== Pseudomonas aeruginosa clpB Chaperone protein ClpB ==

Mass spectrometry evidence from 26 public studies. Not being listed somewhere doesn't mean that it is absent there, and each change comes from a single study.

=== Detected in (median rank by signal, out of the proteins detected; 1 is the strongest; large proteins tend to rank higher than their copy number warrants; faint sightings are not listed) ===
  cultured cells | no. 140 of 2300 (19 studies, middle half 88 to 250)
  cultured cells (Pseudomonas aeruginosa with Pseudomonas phage phiKZ) | no. 180 of 3000 (2 studies, 150 to 210)
  cultured cells (Pseudomonas aeruginosa with Pseudomonas phage WCHPA-P1) | no. 190 of 3400 (1 study)
  intracellular in epithelial cells (Pseudomonas aeruginosa with Homo sapiens) | no. 670 of 4200 (1 study)
  pellicle biofilm | no. 1200 of 1800 (1 study)

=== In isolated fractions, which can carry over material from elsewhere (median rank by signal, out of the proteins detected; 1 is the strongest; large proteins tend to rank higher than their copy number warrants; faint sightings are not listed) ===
  cultured cells, cell surface | no. 22 of 930 (1 study)
  cultured cells, culture medium | no. 82 of 490 (1 study)
  cultured cells, membranes | no. 300 of 3600 (1 study)
  cultured cells, soluble fraction | no. 330 of 2200 (1 study)
  cultured cells, polyphosphate granule-enriched pellet | no. 210 of 720 (1 study)

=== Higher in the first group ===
  tobramycin (2 h) vs untreated 2 h control [Pseudomonas aeruginosa clinical isolate LESlike1 grown in cation-adjusted Mueller-Hinton broth]: 1.9-fold (n=4)

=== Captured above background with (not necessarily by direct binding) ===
  heme probe IW39 vs DMSO, cells grown in LB medium [probe-labelled, biotin-enriched proteins from Pseudomonas aeruginosa PAO1 cells]: 2.8-fold (n=4)
  heme probe IW02 vs DMSO [probe-labelled, biotin-enriched proteins from Pseudomonas aeruginosa PAO1 cells]: 2.1-fold (n=4)